## Bos taurus RAB5A (Ras-related protein Rab-5A)

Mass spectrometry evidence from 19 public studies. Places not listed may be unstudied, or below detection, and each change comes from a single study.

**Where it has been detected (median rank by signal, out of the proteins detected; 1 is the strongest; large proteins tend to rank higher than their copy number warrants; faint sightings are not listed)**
- submandibular gland: rank 300 of 3100 (1 study)
- embryo: rank 360 of 1700 (1 study)
- 8-12 cell embryo: rank 380 of 1600 (1 study)
- milk somatic cells: rank 410 of 1500 (1 study)
- arcuate nucleus: rank 720 of 4300 (1 study)
- 4-6 cell embryo: rank 460 of 1600 (1 study)
- granulosa cells: rank 860 of 4100 (1 study)
- myoblasts: rank 1100 of 4800 (1 study)
- blastocyst: rank 880 of 2200 (2 studies, 740 to 1000)
- cerebral cortex: rank 770 of 1200 (1 study)
- kidney: rank 1600 of 5200 (1 study)
- cumulus cells: rank 1100 of 2100 (1 study)
- anterior pituitary: rank 1600 of 3800 (1 study)
- testis: rank 3000 of 4400 (1 study)

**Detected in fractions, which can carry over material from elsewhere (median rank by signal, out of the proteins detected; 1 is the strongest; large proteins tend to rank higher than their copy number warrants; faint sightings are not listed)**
- rod outer segments, membranes: rank 130 of 2900 (1 study)
- milk, extracellular vesicles: rank 150 of 500 (1 study)
- seminal plasma, extracellular vesicles: rank 320 of 1800 (1 study)
- lens cortex, insoluble fraction: rank 240 of 800 (1 study)
- heart, mitochondria: rank 760 of 3500 (1 study)

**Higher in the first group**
- primary bovine myoblast lines derived from skeletal muscle and expanded in culture | conventional differentiation medium vs undifferentiated myoblasts in myoblast medium | 1.4-fold (n=2)

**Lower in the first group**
- small extracellular vesicles isolated by ultracentrifugation from foetal bovine serum | heat inactivation after EV depletion vs heat inactivation before EV depletion | 1.7-fold (n=3)